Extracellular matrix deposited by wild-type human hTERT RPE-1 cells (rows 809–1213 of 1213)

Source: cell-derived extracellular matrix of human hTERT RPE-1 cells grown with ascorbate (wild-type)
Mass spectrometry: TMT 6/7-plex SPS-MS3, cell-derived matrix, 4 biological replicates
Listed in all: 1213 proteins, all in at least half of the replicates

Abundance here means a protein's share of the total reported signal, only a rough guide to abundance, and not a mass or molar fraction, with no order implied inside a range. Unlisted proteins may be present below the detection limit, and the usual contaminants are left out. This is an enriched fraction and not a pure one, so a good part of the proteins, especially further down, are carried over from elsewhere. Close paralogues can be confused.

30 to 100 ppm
A0A109NGN6 Proteasome subunit alpha type
A0A140VK65 Vacuolar proton pump subunit B
A0A140VK70 26S proteasome AAA-ATPase subunit RPT1
A0A384MDR8 Pyruvate dehydrogenase E1 component subunit beta
A0A384MTI6 Vesicle-fusing ATPase
A0A384N6A4 10 kDa heat shock protein, mitochondrial
A0A384N6G7 GlcNAc kinase
A0A384NKS6 Clusterin
A0A384NPW1 Epididymis secretory sperm binding protein
A0A494C0J7 TGc domain-containing protein
A0A5E4 Ig-like domain-containing protein
A8K3I0 cDNA FLJ78437, highly similar to Homo sapiens cartilage oligomeric matrix protein (COMP), mRNA
A8K6V3 cDNA FLJ78677, highly similar to Homo sapiens splicing factor 3b, subunit 3, 130kDa (SF3B3), mRNA
AARS1 Alanine--tRNA ligase, cytoplasmic [P49588] — usual location: cytoplasm and nucleus
ABCE1 ATP-binding cassette sub-family E member 1 [P61221] — usual location: cytoplasm and mitochondrion
ACO2 Aconitate hydratase, mitochondrial [A2A274]
ADRM1 Proteasomal ubiquitin receptor ADRM1 [Q16186] — usual location: cytoplasm and nucleus
AMY1A Alpha-amylase [B7ZMD7]
ANOS1 Anosmin-1 [A0A1B0RPQ5]
APRT Adenine phosphoribosyltransferase [P07741] — usual location: cytoplasm
ARCN1 Coatomer subunit delta [B0YIW6]
ARHG ARHG protein [Q6ICQ8]
ARHGAP1 Rho GTPase-activating protein 1 [Q07960] — usual location: cytoplasm
ARSI Arylsulfatase I [Q5FYB1] — usual location: secreted and endoplasmic reticulum
ATP13A1 Cation-transporting ATPase [A0A024R7N2]
ATP1A3 Sodium/potassium-transporting ATPase subunit alpha-3 [A0A0A0MT26]
ATP5F1E ATP synthase F(1) complex subunit epsilon, mitochondrial [P56381] — usual location: mitochondrion
ATP5IF1 ATPase inhibitor, mitochondrial [Q9UII2] — usual location: mitochondrion
B2R4V2 cDNA, FLJ92227, highly similar to Homo sapiens ribosomal protein L36a-like (RPL36AL), mRNA
B2R5M8 Isocitrate dehydrogenase
B2R657 Annexin
B2R802 U1 small nuclear ribonucleoprotein A
B2R9K6 Platelet-derived growth factor C
B2RD79 Ubiquitin carboxyl-terminal hydrolase
B2RDN9 ATP-dependent DNA helicase 2 subunit 1
B3KML1 Sorting nexin-2
B3KMZ5 cDNA FLJ13047 fis, clone NT2RP3001383, highly similar to Homo sapiens ADP-ribosylation-like factor 6 interacting protein 6 (ARL6IP6), mRNA
B3KT93 Polyadenylate-binding protein
B4DJV9 cDNA FLJ60607, highly similar to Acyl-protein thioesterase 1
B4DL07 cDNA FLJ53353, highly similar to ATP-binding cassette sub-family D member 3
B4DNC0 cDNA FLJ61141, highly similar to Ras-related protein Rab-34
B4DR36 Modulator of non-genomic activity of estrogen receptor
B4DWA7 Serine hydroxymethyltransferase
B4E0L0 cDNA FLJ54030, highly similar to Polymerase delta-interacting protein 3
B4E2S3 cDNA FLJ56561
B7Z2B0 Calcium/calmodulin-dependent protein kinase
B7Z6L0 Annexin
BDNF Brain-derived neurotrophic factor [A0A0E3SU01]
C7orf24 Gamma-glutamylcyclotransferase [A0A090N7V5]
CAT Catalase [P04040] — usual location: peroxisome
CCDC127 Coiled-coil domain-containing protein 127 [Q96BQ5]
CCDC71L Coiled-coil domain-containing protein 71L [Q8N9Z2]
CDC42BPA Serine/threonine-protein kinase MRCK alpha [Q5VT25] — usual location: cytoplasm and cell projection
CENPB Major centromere autoantigen B [P07199] — usual location: nucleus and chromosome
CENPC Centromere protein C [Q03188] — usual location: nucleus and chromosome
CENPF Centromere protein F [P49454] — usual location: cytoplasm and perinuclear region
CENPV Centromere protein V [Q7Z7K6] — usual location: chromosome and centromere
CEP170 Centrosomal protein of 170 kDa [Q5SW79] — usual location: cytoplasm and cytoskeleton
CEP57 Centrosomal protein 57kDa, isoform CRA_a [A0A024R3A1]
CHAMP1 Chromosome alignment-maintaining phosphoprotein 1 [Q96JM3] — usual location: nucleus and chromosome
CHCHD1 Small ribosomal subunit protein mS37 [Q96BP2] — usual location: mitochondrion and nucleus
CNDP2 Cytosolic non-specific dipeptidase [Q96KP4] — usual location: cytoplasm
COL4A5 Collagen, type IV, alpha 5 [A7MBN3]
COL6A1 Collagen alpha-1(VI) chain [P12109] — usual location: secreted and extracellular space
COL8A2 Collagen alpha-2(VIII) chain [P25067] — usual location: secreted and extracellular space
COPG1 Coatomer subunit gamma-1 [Q9Y678] — usual location: cytoplasm and Golgi
COPS4 COP9 signalosome complex subunit 4 [D6RAX7]
CPM Carboxypeptidase M [P14384] — usual location: cell membrane
CS Citrate synthase [A0A024RB75]
CTSC Dipeptidyl peptidase 1 [P53634] — usual location: lysosome
CTSK Cathepsin K [P43235] — usual location: lysosome and secreted
DAD1 Dolichyl-diphosphooligosaccharide--protein glycosyltransferase subunit DAD1 [P61803] — usual location: endoplasmic reticulum
DCAF13 DDB1- and CUL4-associated factor 13 [A0A087WT20]
DCUN1D3 DCN1-like protein 3 [Q8IWE4] — usual location: cell membrane and cytoplasm
DDX50 ATP-dependent RNA helicase DDX50 [Q9BQ39] — usual location: nucleus and nucleolus
DEK Protein DEK [A0A494C028]
DHX15 ATP-dependent RNA helicase DHX15 [O43143] — usual location: nucleus and nucleolus
DIMT1 rRNA adenine N(6)-methyltransferase [A0A494C0G7]
DNAJC11 DnaJ homolog subfamily C member 11 [Q9NVH1] — usual location: mitochondrion
DNASE1L1 Deoxyribonuclease-1-like 1 [P49184] — usual location: endoplasmic reticulum
DSTN Destrin [P60981]
DYNC1I2 Cytoplasmic dynein 1 intermediate chain 2 [Q13409] — usual location: cytoplasm and cytoskeleton
DYNC1LI2 Dynein light intermediate chain [A0A024R6Z0]
EHD1 EH domain-containing protein 1 [A0A024R571]
EIF2AK2 Interferon-induced, double-stranded RNA-activated protein kinase [P19525] — usual location: cytoplasm and nucleus
ENDOD1 Endonuclease domain-containing 1 protein [O94919] — usual location: secreted
ERC2 ERC protein 2 [O15083] — usual location: cytoplasm and synapse
ERGIC1 Endoplasmic reticulum-Golgi intermediate compartment protein 1 [Q969X5] — usual location: endoplasmic reticulum and Golgi
ERH Enhancer of rudimentary homolog [P84090] — usual location: nucleus
ETFB Electron transfer flavoprotein subunit beta [P38117] — usual location: mitochondrion
ETHE1 Persulfide dioxygenase ETHE1, mitochondrial [M0QXB5]
F10 Coagulation factor X [P00742] — usual location: secreted
F4ZW66 NF110b
FAF2 FAS-associated factor 2 [Q96CS3] — usual location: cytoplasm and lipid droplet
FAM62A Family with sequence similarity 62 (C2 domain containing), member A, isoform CRA_a [A0A024RB16]
FARSA Phenylalanine--tRNA ligase [K7ER00]
FDPS Farnesyl pyrophosphate synthase [P14324] — usual location: cytoplasm
FLJ10292 Mago nashi protein [A0A023T6R1]
FMNL2 Formin-like protein 2 [Q96PY5] — usual location: cytoplasm
FNDC3A Fibronectin type-III domain-containing protein 3A [Q9Y2H6] — usual location: Golgi
FTH1 Ferritin [Q6NS36]
GFRA1 GDNF family receptor alpha-1 [P56159] — usual location: cell membrane and Golgi
GOT2 Aspartate aminotransferase [A0A024R6W0]
GTF2I General transcription factor II-I [A0A494C1K3]
H0YHG0 DnaJ homolog subfamily C member 14
H1-0 Histone H1.0 [P07305] — usual location: nucleus and chromosome
hCG_2001986 HCG2001986, isoform CRA_a [A0A024R5X2]
HDAC2 Histone deacetylase 2 [Q92769] — usual location: nucleus and cytoplasm
HEL-S-275 Proteasome endopeptidase complex [V9HW55]
HEL-S-34 Epididymis secretory protein Li 34 [D9IAI1]
HEL-S-64p Glutathione synthetase [V9HWJ1]
HEL60 Citrate hydro-lyase [V9HWB7]
HEXB Beta-hexosaminidase subunit beta [P07686] — usual location: lysosome and cytoplasmic vesicle
HGFAC Hepatocyte growth factor activator [D6RAR4]
HMGB2 High mobility group protein B2 [P26583] — usual location: nucleus and chromosome
HNRNPH2 Heterogeneous nuclear ribonucleoprotein H2 [P55795] — usual location: nucleus and nucleoplasm
HNRPD Heterogeneous nuclear ribonucleoprotein D (AU-rich element RNA binding protein 1, 37kDa), isoform CRA_d [A1LU37]
HSD17B4 Epididymis secretory sperm binding protein [A0A0S2Z4J1]
HSDL1 Hydroxysteroid dehydrogenase like 1 [I6L975]
IFI16 Gamma-interferon-inducible protein 16 [Q16666] — usual location: nucleus and cytoplasm
IGF1 Insulin-like growth factor 1 [P05019] — usual location: secreted
IL8 Multifunctional fusion protein [A0A024RDA5]
ILK Integrin-linked protein kinase [A0A0A0MTH3]
IPO7 Importin-7 [O95373] — usual location: cytoplasm and nucleus
ITPR3 Inositol 1,4,5-trisphosphate-gated calcium channel ITPR3 [Q14573] — usual location: endoplasmic reticulum and cytoplasmic vesicle
IVD Butyryl-CoA dehydrogenase [A0A2L0RI76]
KHDRBS3 KH domain-containing, RNA-binding, signal transduction-associated protein 3 [O75525] — usual location: nucleus
KHSRP Far upstream element-binding protein 2 [A0A087WTP3]
KIF5B-ALK Tyrosine-protein kinase receptor [C1PHA2]
LANCL1 LanC lantibiotic synthetase component C-like 1 (Bacterial), isoform CRA_b [A0A024R3Z5]
LEMD2 LEM domain-containing protein 2 [Q8NC56] — usual location: nucleus and cytoplasm
LMF2 Lipase maturation factor 2 [Q9BU23] — usual location: endoplasmic reticulum
MAGT1 Dolichyl-diphosphooligosaccharide--protein glycosyltransferase subunit MAGT1 [A0A087WU53]
MAP2 Microtubule-associated protein [A0A669KB77]
MAP7D1 MAP7 domain-containing protein 1 [Q3KQU3] — usual location: cytoplasm and cytoskeleton
MAPK1 Mitogen-activated protein kinase [Q1HBJ4]
MARCKS Myristoylated alanine-rich C-kinase substrate [P29966] — usual location: cell membrane and cytoplasm
MGST1 Microsomal glutathione S-transferase 1, isoform CRA_a [A0A024RAX2]
MLEC Malectin [Q14165] — usual location: endoplasmic reticulum
MPHOSPH10 U3 small nucleolar ribonucleoprotein protein MPP10 [O00566] — usual location: nucleus and nucleolus
MPO Myeloperoxidase [P05164] — usual location: lysosome
MRC2 C-type mannose receptor 2 [Q9UBG0] — usual location: membrane
MRPL16 Large ribosomal subunit protein uL16m [Q9NX20] — usual location: mitochondrion
MYBBP1A Myb-binding protein 1A [Q9BQG0] — usual location: cytoplasm and nucleus
MYH14 Myosin-14 [Q7Z406]
NCKAP1 Nck-associated protein 1 [Q9Y2A7] — usual location: cell membrane and cell projection
NDUFB4 NADH dehydrogenase [ubiquinone] 1 beta subcomplex subunit 4 [O95168] — usual location: mitochondrion
NDUFV1 NADH dehydrogenase [ubiquinone] flavoprotein 1, mitochondrial [P49821] — usual location: mitochondrion
NIFK MKI67 FHA domain-interacting nucleolar phosphoprotein [Q9BYG3] — usual location: nucleus and nucleolus
NMNAT1 Nicotinamide-nucleotide adenylyltransferase [A0A024R4E1]
NOL11 Nucleolar protein 11 [Q9H8H0] — usual location: nucleus and nucleolus
NOL7 Nucleolar protein 7, 27kDa, isoform CRA_a [A0A024QZW2]
NOMO1 Nodal modulator 1 [A0A087X117]
NQO1 NAD(P)H dehydrogenase [quinone] 1 [P15559] — usual location: cytoplasm and cytosol
NRP1 Neuropilin-1 [O14786] — usual location: secreted and mitochondrion
NSA2 Ribosome biogenesis protein NSA2 homolog [O95478] — usual location: nucleus and nucleolus
NSMCE1 Non-structural maintenance of chromosomes element 1 homolog [Q8WV22] — usual location: nucleus and chromosome
NSMCE3 Non-structural maintenance of chromosomes element 3 homolog [Q96MG7] — usual location: cytoplasm and nucleus
NUP107 Nuclear pore complex protein Nup107 [P57740] — usual location: nucleus and nuclear pore complex
NUP160 Nuclear pore complex protein Nup160 [Q12769] — usual location: nucleus and nuclear pore complex
NUP210 Nuclear pore membrane glycoprotein 210 [Q8TEM1] — usual location: nucleus and nuclear pore complex
NUP85 Nuclear pore complex protein Nup85 [Q9BW27] — usual location: nucleus and nuclear pore complex
NUP98 Nuclear pore complex protein Nup98-Nup96 [P52948] — usual location: nucleus and nuclear pore complex
NXF1 Nuclear RNA export factor 1 [Q9UBU9] — usual location: nucleus and nucleoplasm
P3H3 Prolyl 3-hydroxylase 3 [Q8IVL6] — usual location: endoplasmic reticulum
P4HA1 Prolyl 4-hydroxylase subunit alpha-1 [P13674] — usual location: endoplasmic reticulum
PA2G4 PA2G4 protein [Q05D08]
PAFAH1B1 Platelet-activating factor acetylhydrolase IB subunit beta [P43034] — usual location: cytoplasm and cytoskeleton
PBEF1 Nicotinamide phosphoribosyltransferase [A0A024R718]
PCYOX1 Prenylcysteine oxidase 1 [Q9UHG3] — usual location: lysosome
PDCD11 Programmed cell death 11, isoform CRA_a [A0A3B3IUD7]
PDLIM4 PDZ and LIM domain protein 4 [P50479] — usual location: cytoplasm and cytoskeleton
PDLIM5 PDZ and LIM domain 5, isoform CRA_c [A0A024RDE8]
PFKL ATP-dependent 6-phosphofructokinase, liver type [P17858] — usual location: cytoplasm
PLEKHG3 Pleckstrin homology domain-containing family G member 3 [A1L390] — usual location: cytoplasm and cytoskeleton
POGZ Pogo transposable element with ZNF domain [Q7Z3K3] — usual location: nucleus and chromosome
POLR2H DNA-directed RNA polymerases I, II, and III subunit RPABC3 [P52434] — usual location: nucleus and nucleolus
PRDX3 Thioredoxin-dependent peroxide reductase, mitochondrial [P30048] — usual location: mitochondrion and cytoplasm
PRDX4 Peroxiredoxin-4 [A6NG45]
PRDX6 Peroxiredoxin-6 [P30041] — usual location: cytoplasm and lysosome
PRIC295 Peroxisome proliferator activated receptor interacting complex protein [E1NZA1]
PRPF31 U4/U6 small nuclear ribonucleoprotein Prp31 [Q8WWY3] — usual location: nucleus and cajal body
PSMB2 Proteasome subunit beta type-2 [P49721] — usual location: cytoplasm and nucleus
PSMC3 26S proteasome regulatory subunit 6A [P17980] — usual location: cytoplasm and nucleus
PSMC4 26S proteasome regulatory subunit 6B [P43686] — usual location: cytoplasm and nucleus
PSMC6 26S proteasome regulatory subunit 10B [A0A087X2I1]
PSMD11 26S proteasome non-ATPase regulatory subunit 11 [O00231] — usual location: nucleus and cytoplasm
PTGS2 Prostaglandin G/H synthase 2 [P35354] — usual location: microsome membrane and endoplasmic reticulum
PTK7 Inactive tyrosine-protein kinase 7 [Q13308] — usual location: membrane and cell junction
PTX3 Pentraxin-related protein PTX3 [P26022] — usual location: secreted
Q59HE3 Calpain inhibitor
Q71V07 Signal recognition particle subunit SRP72
RAB13 RAB13 protein [Q504R6]
RAB5A RAB5A, member RAS oncogene family, isoform CRA_a [A0A024R2K1]
RAB5B Ras-related protein Rab-5B [P61020] — usual location: cell membrane and early endosome membrane
RAB8A Ras-related protein Rab-8A [P61006] — usual location: cell membrane and Golgi
RAD23B UV excision repair protein RAD23 homolog B [P54727] — usual location: nucleus and cytoplasm
RAD50 DNA repair protein RAD50 [Q92878] — usual location: nucleus and chromosome
RALA Ras-related protein Ral-A [P11233] — usual location: cell membrane and cleavage furrow
RBMXL1 RNA binding motif protein, X-linked-like-1 [Q96E39] — usual location: nucleus
RCC1 Regulator of chromosome condensation 1 isoform 2 [A0A0S2Z404]
RCN1 Reticulocalbin-1 [Q15293] — usual location: endoplasmic reticulum
RDH11 Retinol dehydrogenase 11 isoform 1 [A0A0S2Z583]
REEP5 Receptor expression-enhancing protein 5 [Q00765] — usual location: endoplasmic reticulum and sarcoplasmic reticulum membrane
RGS20 Regulator of G-protein signaling 20 [O76081] — usual location: membrane and nucleus
RPA1 Replication protein A 70 kDa DNA-binding subunit [P27694] — usual location: nucleus and pml body
RPL22L1 60S ribosomal protein L22-like 1 [H0Y8C2]
RPL26L1 Ribosomal protein uL24-like [Q9UNX3]
RPL36AL Ribosomal protein eL42-like [Q969Q0] — usual location: cytoplasm
RPS28 40S ribosomal protein S28 [B2R4R9]
RREB1 Ras responsive element binding protein 1, isoform CRA_a [A0A024QZU8]
RRS1 Ribosome biogenesis regulatory protein homolog [Q15050] — usual location: nucleus and nucleolus
RTCB RNA-splicing ligase RtcB homolog [Q9Y3I0] — usual location: nucleus and cytoplasm
S100A8 Protein S100-A8 [P05109] — usual location: secreted and cytoplasm
SAMHD1 Deoxynucleoside triphosphate triphosphohydrolase SAMHD1 [Q9Y3Z3] — usual location: nucleus and chromosome
SAMM50 Sorting and assembly machinery component 50 homolog [Q9Y512] — usual location: mitochondrion and cytoplasm
SCAMP4 Secretory carrier-associated membrane protein 4 [Q969E2] — usual location: membrane
SCCPDH Saccharopine dehydrogenase-like oxidoreductase [Q8NBX0]
SDAD1 Protein SDA1 homolog [Q9NVU7] — usual location: nucleus and nucleolus
SFXN1 Sideroflexin-1 [Q9H9B4] — usual location: mitochondrion
SH3BGRL3 SH3 domain binding glutamic acid-rich protein like 3, isoform CRA_a [D3DPK5]
SIPA1L3 Signal-induced proliferation-associated 1 like 3 [B2RWP0]
SLC35B2 Adenosine 3'-phospho 5'-phosphosulfate transporter 1 [Q8TB61] — usual location: Golgi
SMARCC2 SWI/SNF complex subunit SMARCC2 [F8VXC8]
SMC6 Structural maintenance of chromosomes 6 [A0A2S1ZR79]
SMS Spermine synthase [P52788]
SNRPA1 U2 small nuclear ribonucleoprotein A' [P09661] — usual location: nucleus
SOD1 Superoxide dismutase [Cu-Zn] [P00441] — usual location: cytoplasm and nucleus
SOD2 Superoxide dismutase [Mn], mitochondrial [P04179] — usual location: mitochondrion
SP100 Nuclear autoantigen Sp-100 [P23497] — usual location: nucleus and pml body
SRSF1 Serine/arginine-rich splicing factor 1 [J3KTL2]
SSRP1 FACT complex subunit SSRP1 [Q08945] — usual location: nucleus and nucleolus
STX5 Syntaxin-5 [Q13190] — usual location: endoplasmic reticulum and Golgi
SUCLA2 Succinate--CoA ligase [A0A2R8Y6Y7]
SUPT16H FACT complex subunit SPT16 [Q9Y5B9] — usual location: nucleus and chromosome
SYNGR2 Synaptogyrin [A0A024R8T9]
TAPBP Tapasin [A0A0A0MSV9]
TARDBP TAR DNA-binding protein 43 [A0A024R4E2]
TASOR Protein TASOR [Q9UK61] — usual location: nucleus and chromosome
TCOF1 Treacle protein [Q13428] — usual location: nucleus and nucleolus
TIMP2 Metalloproteinase inhibitor 2 [P16035] — usual location: secreted
TMED4 Transmembrane emp24 domain-containing protein 4 [Q7Z7H5] — usual location: endoplasmic reticulum
TMED7 Transmembrane emp24 domain-containing protein 7 [Q9Y3B3] — usual location: endoplasmic reticulum and Golgi
TNS3 Tensin-3 [Q68CZ2] — usual location: cell junction and focal adhesion
TOMM40 Mitochondrial import receptor subunit TOM40 homolog [O96008] — usual location: mitochondrion
TOR1AIP1 Torsin-1A-interacting protein 1 [J3KN66]
TPM2 Beta tropomyosin isoform [A7XZE4]
TPR Nucleoprotein TPR [P12270] — usual location: nucleus and nuclear pore complex
TRIP12 E3 ubiquitin-protein ligase TRIP12 [Q14669] — usual location: nucleus and nucleoplasm
TSPO Translocator protein [P30536] — usual location: mitochondrion
TUBB Tubulin beta chain [P07437] — usual location: cytoplasm and cytoskeleton
TXNDC5 Thioredoxin domain-containing protein 5 [Q8NBS9] — usual location: endoplasmic reticulum
TXNRD1 Thioredoxin reductase 1, cytoplasmic [Q16881] — usual location: cytoplasm and nucleus
UBE1L2 Ubiquitin-activating enzyme E1-like 2, isoform CRA_a [A1LT96]
UBE2NL Putative ubiquitin-conjugating enzyme E2 N-like [Q5JXB2]
UQCRB Cytochrome b-c1 complex subunit 7 [B7Z2R2]
UQCRC1 Cytochrome b-c1 complex subunit 1, mitochondrial [P31930] — usual location: mitochondrion
USO1 General vesicular transport factor p115 [O60763] — usual location: cytoplasm and cytosol
UTP15 U3 small nucleolar RNA-associated protein 15 homolog [H0Y8P4]
VAT1 Vesicle amine transport protein 1 homolog (T californica), isoform CRA_a [A0A024R1Z6]
WDR75 WD repeat-containing protein 75 [Q8IWA0] — usual location: nucleus and nucleolus
YARS Tyrosine--tRNA ligase [A0A0S2Z4R1]
YWHAB 14-3-3 protein beta/alpha [B5BU24]

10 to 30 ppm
A0A140VJI7 Testicular tissue protein Li 61
A0A140VJS3 Testicular tissue protein Li 149
A0A140VK41 Ribose-phosphate diphosphokinase
A0A1U9X8X6 Corneodesmosin
A0A1U9XBB2 Mediator of DNA damage checkpoint protein 1
A0A384P5K2 Epididymis secretory sperm binding protein
A8K5S3 IST1 homolog
A8K6Q8 Transferrin receptor protein 1
A8K787 cDNA FLJ75273, highly similar to Homo sapiens solute carrier family 25 (mitochondrial carrier
ACTL6A Actin-like protein 6A [O96019]
AHSA1 Activator of 90 kDa heat shock protein ATPase homolog 1 [O95433]
ALCAM CD166 antigen [Q13740]
ANTXR1 Anthrax toxin receptor 1 [Q9H6X2]
ANXA4 Annexin A4 [P09525]
AP1B1 AP-1 complex subunit beta-1 [Q10567]
B2R673 Dihydrolipoamide acetyltransferase component of pyruvate dehydrogenase complex
B2R7Y0 cDNA, FLJ93654, highly similar to Homo sapiens serpin peptidase inhibitor, clade B (ovalbumin), member 2 (SERPINB2), mRNA
B2R9U2 Peptidylprolyl isomerase
B3KM36 cDNA FLJ10153 fis, clone HEMBA1003417, highly similar to BAG family molecular chaperone regulator 2
B3KMV8 cDNA FLJ12766 fis, clone NT2RP2001520, highly similar to Calcium-binding mitochondrial carrier protein Aralar1
B4DKV4 cDNA FLJ60647, highly similar to Keratin, type II cytoskeletal 6B
B4DLJ3 cDNA FLJ51495, highly similar to ADP-ribosylation factor 5
B4DVA7 Beta-hexosaminidase
B4DX14 cDNA FLJ53231, highly similar to 4-trimethylaminobutyraldehyde dehydrogenase
B4E1J8 cDNA FLJ56285, highly similar to ADP-ribosylation factor-like protein 8B
B4E284 cDNA FLJ51188, highly similar to N-acetylglucosamine-6-sulfatase (EC3.1.6.14)
B4E2A6 cDNA FLJ55508, highly similar to Sad1/unc-84-like protein 2
BASP1 Brain acid soluble protein 1 [P80723]
CACYBP Calcyclin-binding protein [Q6NVY0]
CAPRIN1 Caprin-1 [Q14444]
CCAR1 Cell division cycle and apoptosis regulator protein 1 [Q8IX12]
CLIC4 Chloride intracellular channel protein [Q6FIC5]
COL6A3 Collagen, type VI, alpha 3 [D9ZGF2]
CORO1A Coronin [A0A024R611]
CTSA Carboxypeptidase [X6R8A1]
CTSS Cathepsin S [P25774]
DDRGK1 DDRGK domain-containing protein 1 [Q96HY6]
DEFA1 Neutrophil defensin 1 [P59665]
DLD Dihydrolipoyl dehydrogenase [A0A024R713]
DLG1 Disks large homolog 1 [A0A590UJD9]
EEA1 Early endosome antigen 1 [Q15075]
EIF3H Eukaryotic translation initiation factor 3 subunit H [B3KS98]
EPHA2 Ephrin type-A receptor 2 [P29317]
ESD S-formylglutathione hydrolase [A0A140VJJ2]
EXOC4 Exocyst complex component 4 [Q6NX51]
F4ZW63 Interleukin enhancer-binding factor 2
FABP5 Fatty acid-binding protein 5 [Q01469]
FTSJ3 pre-rRNA 2'-O-ribose RNA methyltransferase FTSJ3 [Q8IY81]
FYTTD1 UAP56-interacting factor [Q96QD9]
GLNC1 Globin C1 [A0A1K0GXZ1]
GPI Glucose-6-phosphate isomerase [A0A2U3TZU2]
GRPEL1 GrpE protein homolog 1, mitochondrial [Q9HAV7]
GSTA5 Glutathione S-transferase A5 [Q7RTV2]
HEL-S-112 Epididymis secretory protein Li 112 [V9HW92]
HEL-S-304 6-phosphogluconolactonase [A0A0K0K1K7]
HMGN1 Non-histone chromosomal protein HMG-14 [P05114]
HNRNPA3 Heterogeneous nuclear ribonucleoprotein A3 [P51991]
HPCA Neuron-specific calcium-binding protein hippocalcin [P84074]
HYOU1 Hypoxia up-regulated protein 1 [A0A494C039]
ICAM1 Intercellular adhesion molecule 1 [P05362]
IGF2R Cation-independent mannose-6-phosphate receptor [P11717]
IMP3 U3 small nucleolar ribonucleoprotein protein IMP3 [Q9NV31]
KARS1 Lysine--tRNA ligase [Q15046]
LAMB2 Laminin subunit beta-2 [P55268]
LAP3 Cytosol aminopeptidase [P28838]
MRPL21 Large ribosomal subunit protein bL21m [Q7Z2W9]
MTCH1 MTCH1 protein [Q8IW90]
NANS N-acetylneuraminate-9-phosphate synthase [Q9NR45]
NDUFB5 Complex I-SGDH [H0Y886]
NIT2 Omega-amidase NIT2 [Q9NQR4]
NPC2 Epididymal secretory protein E1 [G3V3D1]
NUP133 Nuclear pore complex protein Nup133 [Q8WUM0]
NUP205 Nuclear pore complex protein Nup205 [Q92621]
PACSIN3 Protein kinase C and casein kinase substrate in neurons 3, isoform CRA_b [D3DQR0]
PBRM1 Protein polybromo-1 [Q86U86]
PCDHGB6 Protocadherin gamma-B6 [Q9Y5F9]
PEDS1-UBE2V1 HCG2044781 [I3L0A0]
PEPD Xaa-Pro dipeptidase [A0A494C165]
PGM1 Phosphoglucomutase-1 [A0A3B3ITK7]
PGM3 Phosphoacetylglucosamine mutase [H0Y987]
PHF2 Lysine-specific demethylase PHF2 [O75151]
PICALM Phosphatidylinositol binding clathrin assembly protein, isoform CRA_i [A0A024R5P1]
PKP1 Plakophilin-1 [Q13835]
PLD3 Phospholipase D family, member 3, isoform CRA_b [A0A024R0Q4]
PML Protein PML [P29590]
PMPCB Mitochondrial-processing peptidase subunit beta [G3V0E4]
PPAN-P2RY11 HCG2039996 [A0A0B4J1V8]
PRPF6 Pre-mRNA-processing factor 6 [O94906]
PSM8 Proteasome subunit beta [X5CMJ9]
PSMA8 Proteasome subunit alpha-type 8 [Q8TAA3]
PSMB1 Proteasome subunit beta type-1 [P20618]
Q13344 Fus-like protein
Q59GM9 Alpha-1,4 glucan phosphorylase
Q5U043 S-(hydroxymethyl)glutathione dehydrogenase
Q8TA92 Similar to AFG3 ATPase family gene 3-like 2 (Yeast)
Q8TCD0 Ig-like domain-containing protein
RAB1B RAB1B protein [Q6FIG4]
RANBP2 E3 SUMO-protein ligase RanBP2 [P49792]
RBM8A RNA-binding protein 8A [Q9Y5S9]
RPL7L1 Ribosomal protein L7-like 1, isoform CRA_b [A0A024RD36]
RPS21 Small ribosomal subunit protein eS21 [P63220]
SDHB Succinate dehydrogenase [ubiquinone] iron-sulfur subunit, mitochondrial [P21912]
SEC23A Protein transport protein Sec23A [Q15436]
SEC31A Protein transport protein Sec31A [D6REX3]
SLC30A7 Zinc transporter 7 [Q8NEW0]
SMC5 Structural maintenance of chromosomes protein 5 [Q8IY18]
SSR3 Translocon-associated protein subunit gamma [Q9UNL2]
STRAP Serine-threonine kinase receptor-associated protein [Q9Y3F4]
STX7 Syntaxin-7 [O15400]
STXBP1 Syntaxin-binding protein 1 [P61764]
TAGLN Transgelin [Q01995]
TBL3 Transducin beta-like protein 3 [Q12788]
THBS3 Thrombospondin-3 [P49746]
TMX1 Thioredoxin-related transmembrane protein 1 [Q9H3N1]
TMX3 Protein disulfide-isomerase TMX3 [Q96JJ7]
TNXB Tenascin-X [A0A3B3ISX9]
TSFM Elongation factor Ts, mitochondrial [P43897]
TUBB6 Tubulin beta-6 chain [Q9BUF5]
UACA Uveal autoantigen with coiled-coil domains and ankyrin repeats [B7ZKM6]
VEGFB Vascular endothelial growth factor B isoform VEGF-B167 [Q8TEV2]
VPS29 Vacuolar protein sorting-associated protein 29 [F8VXU5]
VWF von Willebrand factor [P04275]
WDR43 WD repeat-containing protein 43 [Q15061]
ZC3HAV1 Zinc finger CCCH-type antiviral protein 1 [C9J6P4]

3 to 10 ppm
B3GNT6 Beta-1,4-glucuronyltransferase 1 [A0A024R5F9]
BHLHA15 Class A basic helix-loop-helix protein 15 [Q7RTS1]
CALD1 Caldesmon 1, isoform CRA_i [A0A140VKA0]
CYCS Cytochrome c [G4XXL9]
FGFR2-AHCYL1 Adenosylhomocysteinase [V5YQL4]
FTL Ferritin [Q6S4P3]
KDM2A F-box and leucine-rich repeat protein 11, isoform CRA_a [I3VM53]
MRPL36 Large ribosomal subunit protein bL36m [Q9P0J6]
NME3 Nucleoside diphosphate kinase 3 [Q13232]
NPEPPS Puromycin-sensitive aminopeptidase [P55786]
PCBD1 Pterin-4-alpha-carbinolamine dehydratase [P61457]
PIP4K2A Phosphatidylinositol 5-phosphate 4-kinase type-2 alpha [P48426]
PRDX5 Peroxiredoxin-5, mitochondrial [P30044]
SEPTIN11 Septin-11 [D6RER5]
SF3A2 SF3A2 protein [Q05DF2]
THYN1 Thymocyte nuclear protein 1 [A0A024R3M1]
UBA52 Ubiquitin-ribosomal protein eL40 fusion protein [P62987]

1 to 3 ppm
B4DJQ5 Glucosidase 2 subunit beta